== ubiquitin associated protein 2 (UBAP2), Equus caballus ==

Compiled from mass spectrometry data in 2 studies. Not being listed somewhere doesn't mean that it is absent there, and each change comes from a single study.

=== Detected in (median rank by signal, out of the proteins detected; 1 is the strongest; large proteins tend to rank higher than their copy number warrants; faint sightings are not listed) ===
- myofibroblasts	no. 1300 of 3200 (1 study)
- left ventricle	no. 2800 of 4500 (1 study)
- left atrium	no. 2900 of 4500 (1 study)
- right ventricle	no. 2900 of 4600 (1 study)
- right atrium	no. 2900 of 4800 (1 study)